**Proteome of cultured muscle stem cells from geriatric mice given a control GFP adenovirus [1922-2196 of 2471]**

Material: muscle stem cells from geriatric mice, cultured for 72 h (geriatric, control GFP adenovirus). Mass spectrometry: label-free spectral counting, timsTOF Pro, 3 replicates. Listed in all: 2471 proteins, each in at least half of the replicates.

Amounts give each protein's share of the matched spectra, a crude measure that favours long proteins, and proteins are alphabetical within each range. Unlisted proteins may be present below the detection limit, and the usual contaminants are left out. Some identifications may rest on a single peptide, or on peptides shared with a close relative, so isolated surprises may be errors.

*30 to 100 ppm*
Aak1 (AP2-associated protein kinase 1)
Aar2 (Protein AAR2 homolog)
Abcb1b (ATP-dependent translocase ABCB1)
Abcg2 (Broad substrate specificity ATP-binding cassette transporter ABCG2)
Acox1 (Peroxisomal acyl-coenzyme A oxidase 1)
Adgre5 (Adhesion G protein-coupled receptor E5)
Adprs (ADP-ribosylhydrolase ARH3)
Adrm1 (Proteasomal ubiquitin receptor ADRM1)
Adss1 (Adenylosuccinate synthetase isozyme 1)
Aen (Apoptosis-enhancing nuclease)
Agk (Acylglycerol kinase, mitochondrial)
Ago2 (Protein argonaute-2)
Alg2 (Alpha-1,3/1,6-mannosyltransferase ALG2)
Anapc5 (Anaphase-promoting complex subunit 5)
Ankfy1 (Rabankyrin-5)
Ap1g1 (AP-1 complex subunit gamma-1)
Ap2m1 (AP-2 complex subunit mu)
Apool (MICOS complex subunit Mic27)
Arfgap1 (ADP-ribosylation factor GTPase-activating protein 1)
Arid1a/Arid1b (AT-rich interactive domain-containing protein 1A)
Arl3 (ADP-ribosylation factor-like protein 3)
Armc10 (Armadillo repeat-containing protein 10)
Arpin (Arpin)
Asl (Argininosuccinate lyase)
Atp13a1 (Endoplasmic reticulum transmembrane helix translocase)
Atp5me (ATP synthase F(0) complex subunit e, mitochondrial)
Atp6ap2 (Renin receptor)
Atpaf2 (ATP synthase mitochondrial F1 complex assembly factor 2)
Brat1 (Integrator complex assembly factor BRAT1)
Camk2d (Calcium/calmodulin-dependent protein kinase type II subunit delta)
Casq1 (Calsequestrin-1)
Cebpz (CCAAT/enhancer-binding protein zeta)
Cetn2 (Centrin-2)
Chlsn (Cholesin)
Cip2a (Protein CIP2A)
Cks2 (Cyclin-dependent kinases regulatory subunit 2)
Clptm1 (Putative lipid scramblase CLPTM1)
Cnot3 (CCR4-NOT transcription complex subunit 3)
Cntn1 (Contactin-1)
Coasy (Bifunctional coenzyme A synthase)
Commd1 (COMM domain-containing protein 1)
Commd2 (COMM domain-containing protein 2)
Comtd1 (Catechol O-methyltransferase domain-containing protein 1)
Cox5b (Cytochrome c oxidase subunit 5B, mitochondrial)
Cpn1 (Carboxypeptidase N catalytic chain)
Cpne3 (Copine-3)
Cpsf6 (Cleavage and polyadenylation specificity factor subunit 6)
Cpsf7 (Cleavage and polyadenylation specificity factor subunit 7)
Crlf3 (Cytokine receptor-like factor 3)
Ctu2 (Cytoplasmic tRNA 2-thiolation protein 2)
Czib (CXXC motif containing zinc binding protein)
Dcun1d1 (DCN1-like protein 1)
Ddx10 (Probable ATP-dependent RNA helicase DDX10)
Ddx54 (ATP-dependent RNA helicase DDX54)
Decr1 (2,4-dienoyl-CoA reductase [(3E)-enoyl-CoA-producing], mitochondrial)
Degs1 (Sphingolipid delta(4)-desaturase DES1)
Dnajb1 (DnaJ homolog subfamily B member 1)
Dnajc11 (DnaJ homolog subfamily C member 11)
Dnttip2 (Deoxynucleotidyltransferase terminal-interacting protein 2)
Dohh (Deoxyhypusine hydroxylase)
Dpm1 (Dolichol-phosphate mannosyltransferase subunit 1)
Dtd2 (D-aminoacyl-tRNA deacylase 2)
Ebna1bp2 (Probable rRNA-processing protein EBP2)
Echs1 (Enoyl-CoA hydratase, mitochondrial)
Eef1akmt4-Ece2/Eef1akmt4 (EEF1AKMT4-ECE2 readthrough transcript protein)
Efemp1 (EGF-containing fibulin-like extracellular matrix protein 1)
Eif4a2 (Eukaryotic initiation factor 4A-II)
Emc7 (Endoplasmic reticulum membrane protein complex subunit 7)
Emc8 (ER membrane protein complex subunit 8)
Emg1 (Ribosomal RNA small subunit methyltransferase NEP1)
Eml4 (Echinoderm microtubule-associated protein-like 4)
Eps15 (Epidermal growth factor receptor substrate 15)
Erlec1 (Endoplasmic reticulum lectin 1)
Erlin2 (Erlin-2)
Exoc3 (Exocyst complex component 3)
Exoc4 (Exocyst complex component 4)
Exosc10 (Exosome complex component 10)
Exosc4 (Exosome complex component RRP41)
Fadd (FAS-associated death domain protein)
Fads1 (Acyl-CoA (8-3)-desaturase)
Fam162a (Protein FAM162A)
Fam98a (Protein FAM98A)
Fkbp1a (Peptidyl-prolyl cis-trans isomerase FKBP1A)
Fkbp2 (Peptidyl-prolyl cis-trans isomerase FKBP2)
Fundc2 (FUN14 domain-containing protein 2)
Gcat (2-amino-3-ketobutyrate coenzyme A ligase, mitochondrial)
Gfus (GDP-L-fucose synthase)
Gga1 (ADP-ribosylation factor-binding protein GGA1)
Gltp (Glycolipid transfer protein)
Gna11 (Guanine nucleotide-binding protein subunit alpha-11)
Gpatch8 (G patch domain-containing protein 8)
Gpc1 (Glypican-1)
Gpd1l (Glycerol-3-phosphate dehydrogenase 1-like protein)
Gripap1 (GRIP1-associated protein 1)
Gsk3b (Glycogen synthase kinase-3 beta)
Guk1 (Guanylate kinase)
Hagh (Hydroxyacylglutathione hydrolase, mitochondrial)
Hdac2 (Histone deacetylase 2)
Helz2 (3'-5' exoribonuclease HELZ2)
Hmgcr (3-hydroxy-3-methylglutaryl-coenzyme A reductase)
Hmgn5 (High mobility group nucleosome-binding domain-containing protein 5)
Hpcal1 (Hippocalcin-like protein 1)
Hpf1 (Histone PARylation factor 1)
Hs2st1 (Heparan sulfate 2-O-sulfotransferase 1)
Hspa12a (Heat shock 70 kDa protein 12A)
Htra2 (Serine protease HTRA2, mitochondrial)
Impa1 (Inositol monophosphatase 1)
Ints4 (Integrator complex subunit 4)
Ints9 (Integrator complex subunit 9)
Isy1 (Pre-mRNA-splicing factor ISY1 homolog)
Itgav (Integrin alpha-V)
Itgb2 (Integrin beta-2)
Itsn2 (Intersectin-2)
Ivns1abp (Influenza virus NS1A-binding protein homolog)
Jmjd6 (Bifunctional arginine demethylase and lysyl-hydroxylase JMJD6)
Kcmf1 (E3 ubiquitin-protein ligase KCMF1)
Kif23 (Kinesin-like protein KIF23)
Kifap3 (Kinesin-associated protein 3)
Kpna4 (Importin subunit alpha-3)
Larp4b (La-related protein 4B)
Larp7 (La-related protein 7)
Lcp1 (Plastin-2)
Ldb3 (LIM domain-binding protein 3)
Lin7c/Lin7a (Protein lin-7 homolog C)
Lnpep (Leucyl-cystinyl aminopeptidase)
Lrp4 (Low-density lipoprotein receptor-related protein 4)
Luc7l (Putative RNA-binding protein Luc7-like 1)
Lzic (Protein LZIC)
Mbd3 (Methyl-CpG-binding domain protein 3)
Mcmbp (Mini-chromosome maintenance complex-binding protein)
Mecp2 (Methyl-CpG-binding protein 2)
Med23 (Mediator of RNA polymerase II transcription subunit 23)
Men1 (Menin)
Metap1 (Methionine aminopeptidase 1)
Mob4 (MOB-like protein phocein)
Mpst (3-mercaptopyruvate sulfurtransferase)
Mrpl10 (Large ribosomal subunit protein uL10m)
Mrpl15 (Large ribosomal subunit protein uL15m)
Mrpl49 (Large ribosomal subunit protein mL49)
Mrpl9 (Large ribosomal subunit protein bL9m)
Mrps5 (Small ribosomal subunit protein uS5m)
Mrps9 (Small ribosomal subunit protein uS9m)
Mrto4 (mRNA turnover protein 4 homolog)
Ncaph (Condensin complex subunit 2)
Ndc1 (Nucleoporin NDC1)
Ndufa5 (NADH dehydrogenase [ubiquinone] 1 alpha subcomplex subunit 5)
Ndufa6 (NADH dehydrogenase [ubiquinone] 1 alpha subcomplex subunit 6)
Ndufaf7 (Protein arginine methyltransferase NDUFAF7, mitochondrial)
Ndufb3 (NADH dehydrogenase [ubiquinone] 1 beta subcomplex subunit 3)
Ndufb6 (NADH dehydrogenase [ubiquinone] 1 beta subcomplex subunit 6)
Nedd8 (Ubiquitin-like protein NEDD8)
Nemf (Ribosome quality control complex subunit NEMF)
Nid1 (Nidogen-1)
Nipsnap3b (Protein NipSnap homolog 3B)
Nkiras2 (NF-kappa-B inhibitor-interacting Ras-like protein 2)
Nmral1 (NmrA-like family domain-containing protein 1)
Nmt2 (Glycylpeptide N-tetradecanoyltransferase 2)
Noc4l (Nucleolar complex protein 4 homolog)
Nol10 (Nucleolar protein 10)
Nol7 (U3 small nucleolar RNA-associated protein NOL7)
Nxn (Nucleoredoxin)
Olfml2b (Olfactomedin-like protein 2B)
Optn (Optineurin)
Osbp (Oxysterol-binding protein 1)
Otud6b (Deubiquitinase OTUD6B)
P10404 (MLV-related proviral Env polyprotein)
Paf1 (RNA polymerase II-associated factor 1 homolog)
Parn (Poly(A)-specific ribonuclease PARN)
Pbdc1 (Protein PBDC1)
Pcm1 (Pericentriolar material 1 protein)
Pef1 (Peflin)
Pepd (Xaa-Pro dipeptidase)
Pfdn2 (Prefoldin subunit 2)
Plekha6 (Pleckstrin homology domain-containing family A member 6)
Plxna1 (Plexin-A1)
Pnpt1 (Polyribonucleotide nucleotidyltransferase 1, mitochondrial)
Pofut2 (GDP-fucose protein O-fucosyltransferase 2)
Polr2e (DNA-directed RNA polymerases I, II, and III subunit RPABC1)
Pom121 (Nuclear envelope pore membrane protein POM 121)
Pon1 (Serum paraoxonase/arylesterase 1)
Ppp3r1 (Calcineurin subunit B type 1)
Ppp6c (Serine/threonine-protein phosphatase 6 catalytic subunit)
Prim2 (DNA primase large subunit)
Prmt3 (Protein arginine N-methyltransferase 3)
Proc (Vitamin K-dependent protein C)
Prorsd1 (Prolyl-tRNA synthetase associated domain-containing protein 1)
Prps1 (Ribose-phosphate pyrophosphokinase 1)
Psmd10 (26S proteasome non-ATPase regulatory subunit 10)
Ptcd3 (Small ribosomal subunit protein mS39)
Ptgr3 (Prostaglandin reductase-3)
Ptpn1 (Tyrosine-protein phosphatase non-receptor type 1)
Pum1 (Pumilio homolog 1)
Pycr3 (Pyrroline-5-carboxylate reductase 3)
Q3U6N9 (UPF0488 protein C8orf33 homolog)
Rab31 (Ras-related protein Rab-31)
Rab8b (Ras-related protein Rab-8B)
Raver1 (Ribonucleoprotein PTB-binding 1)
Rb1 (Retinoblastoma-associated protein)
Rcn3 (Reticulocalbin-3)
Reep5 (Receptor expression-enhancing protein 5)
Rfc1 (Replication factor C subunit 1)
Rpl13a (Large ribosomal subunit protein uL13)
Rpl27a (Large ribosomal subunit protein uL15)
Rtf2 (Replication termination factor 2)
Safb2 (Scaffold attachment factor B2)
Sap18 (Histone deacetylase complex subunit SAP18)
Sbno1 (Protein strawberry notch homolog 1)
Scaf8/Scaf4 (SR-related and CTD-associated factor 8)
Scamp3 (Secretory carrier-associated membrane protein 3)
Scfd1 (Sec1 family domain-containing protein 1)
Scp2 (Sterol carrier protein 2)
Sdhb (Succinate dehydrogenase [ubiquinone] iron-sulfur subunit, mitochondrial)
Sf3b6 (Splicing factor 3B subunit 6)
Sfxn1 (Sideroflexin-1)
Sh3gl1 (Endophilin-A2)
Slc29a1 (Equilibrative nucleoside transporter 1)
Slc7a6 (Y+L amino acid transporter 2)
Smarcb1 (SWI/SNF-related matrix-associated actin-dependent regulator of chromatin subfamily B member 1)
Sms (Spermine synthase)
Smu1 (WD40 repeat-containing protein SMU1)
Snrpf (Small nuclear ribonucleoprotein F)
Snrpg (Small nuclear ribonucleoprotein G)
Sorbs1 (Sorbin and SH3 domain-containing protein 1)
Spata16 (Spermatogenesis-associated protein 16)
Sptlc2 (Serine palmitoyltransferase 2)
Srp14 (Signal recognition particle 14 kDa protein)
Srsf6 (Serine/arginine-rich splicing factor 6)
Stam2 (Signal transducing adapter molecule 2)
Stx7 (Syntaxin-7)
Sumo1 (Small ubiquitin-related modifier 1)
Surf6 (Surfeit locus protein 6)
Tbc1d17 (TBC1 domain family member 17)
Tbl2 (Transducin beta-like protein 2)
Tbl3 (Transducin beta-like protein 3)
Tbpl1 (TATA box-binding protein-like 1)
Tbrg4 (FAST kinase domain-containing protein 4)
Thada (tRNA (32-2'-O)-methyltransferase regulator THADA)
Timeless (Protein timeless homolog)
Timm13 (Mitochondrial import inner membrane translocase subunit Tim13)
Timm23 (Mitochondrial import inner membrane translocase subunit Tim23)
Tjap1 (Tight junction-associated protein 1)
Tm9sf3 (Transmembrane 9 superfamily member 3)
Tmem176b (Transmembrane protein 176B)
Tmem214 (Transmembrane protein 214)
Toe1 (Target of EGR1 protein 1)
Trip10 (Cdc42-interacting protein 4)
Ttc1 (Tetratricopeptide repeat protein 1)
Tubb1 (Tubulin beta-1 chain)
Txn (Thioredoxin)
Txndc17 (Thioredoxin domain-containing protein 17)
Tyms (Thymidylate synthase)
Ublcp1 (Ubiquitin-like domain-containing CTD phosphatase 1)
Uck2 (Uridine-cytidine kinase 2)
Ufl1 (E3 UFM1-protein ligase 1)
Uqcc2 (Ubiquinol-cytochrome c reductase complex assembly factor 2)
Uqcr11 (Cytochrome b-c1 complex subunit 10)
Urb1 (Nucleolar pre-ribosomal-associated protein 1)
Usp24 (Ubiquitin carboxyl-terminal hydrolase 24)
Usp4 (Ubiquitin carboxyl-terminal hydrolase 4)
Utp4 (U3 small nucleolar RNA-associated protein 4 homolog)
Vac14 (Protein VAC14 homolog)
Vcpip1 (Deubiquitinating protein VCPIP1)
Vnn1 (Pantetheinase)
Vps37b (Vacuolar protein sorting-associated protein 37B)
Vps45 (Vacuolar protein sorting-associated protein 45)
Vrk1 (Serine/threonine-protein kinase VRK1)
Vwa8 (von Willebrand factor A domain-containing protein 8)
Wapl (Wings apart-like protein homolog)
Wasf2/Wasf1 (Actin-binding protein WASF2)
Wdr75 (WD repeat-containing protein 75)
Xab2 (Pre-mRNA-splicing factor SYF1)
Xrn2 (5'-3' exoribonuclease 2)
Zmynd10 (Zinc finger MYND domain-containing protein 10)
Znf593 (Zinc finger protein 593)
Znf638 (Zinc finger protein 638)